ACTSB protein (ACTBL2) in Gallus gallus

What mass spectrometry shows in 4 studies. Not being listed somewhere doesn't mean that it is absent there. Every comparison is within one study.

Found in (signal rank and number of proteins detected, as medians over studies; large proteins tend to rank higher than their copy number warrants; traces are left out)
liver	no. 130 of 5300 (1 study)
embryonic fibroblasts	no. 1600 of 2300 (1 study)

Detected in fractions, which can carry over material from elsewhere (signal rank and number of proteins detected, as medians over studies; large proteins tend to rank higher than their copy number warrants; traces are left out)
DT40 cells, chromatin	no. 1200 of 5700 (1 study)

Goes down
chondrogenic micromass cultures from chicken embryonic limb bud chondroprogenitor cells; day 15 vs day 1 of chondrogenic culture: 12× (n=3)
chondrogenic micromass cultures from chicken embryonic limb bud chondroprogenitor cells; day 6 vs day 1 of chondrogenic culture: 10× (n=3)